# Gallus gallus AFP-like domain-containing protein (NANS) [Q5ZMH8]

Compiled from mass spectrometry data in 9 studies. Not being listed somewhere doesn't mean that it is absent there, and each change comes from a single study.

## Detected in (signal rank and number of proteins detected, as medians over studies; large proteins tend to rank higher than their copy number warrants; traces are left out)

* brain — #990 of 6300 (1 study)
* bursa of Fabricius (Gallus gallus with Reticuloendotheliosis virus) — #1300 of 5600 (1 study)
* embryonic fibroblasts — #1100 of 2300 (1 study)
* midbrain — #1800 of 5800 (1 study)
* DT40 cells — #1800 of 5100 (2 studies, 1500 to 2100)
* liver — #1900 of 5300 (1 study)
* chondrogenic micromass culture — #3300 of 5900 (1 study)

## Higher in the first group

* chondrogenic micromass cultures from chicken embryonic limb bud chondroprogenitor cells | day 15 vs day 1 of chondrogenic culture | 1.6x (n=3)
* chondrogenic micromass cultures from chicken embryonic limb bud chondroprogenitor cells | day 6 vs day 1 of chondrogenic culture | 1.7x (n=3)

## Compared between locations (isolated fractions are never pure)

* Gallus gallus embryo cells | migrasomes (collagen) vs cell body | 1.8x lower (n=3)
* Gallus gallus embryo cells | migrasomes (trypsin) vs cell body | 1.7x lower (n=2)